DLG2, Discs large MAGUK scaffold protein 2, Macaca fascicularis

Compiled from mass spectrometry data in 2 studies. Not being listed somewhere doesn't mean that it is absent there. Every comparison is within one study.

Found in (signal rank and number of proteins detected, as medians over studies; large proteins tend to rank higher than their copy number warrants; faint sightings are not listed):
- cerebral cortex  no. 450 of 5300 (1 study)
- spinal cord  no. 830 of 5200 (1 study)

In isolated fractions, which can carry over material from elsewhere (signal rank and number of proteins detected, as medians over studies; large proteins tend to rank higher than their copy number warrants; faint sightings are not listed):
- cerebral cortex, synaptosomes  no. 480 of 7900 (1 study)